**USP4 (Ubiquitin carboxyl-terminal hydrolase), Cavia porcellus**

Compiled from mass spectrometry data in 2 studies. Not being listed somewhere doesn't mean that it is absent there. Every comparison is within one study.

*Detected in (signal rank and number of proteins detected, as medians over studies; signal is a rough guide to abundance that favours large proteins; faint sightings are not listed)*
- retina  rank 1100 of 6600 (1 study)
- choroid  rank 1700 of 6700 (1 study)
- cochlea  rank 860 of 1300 (1 study)
- sclera  rank 3300 of 6100 (1 study)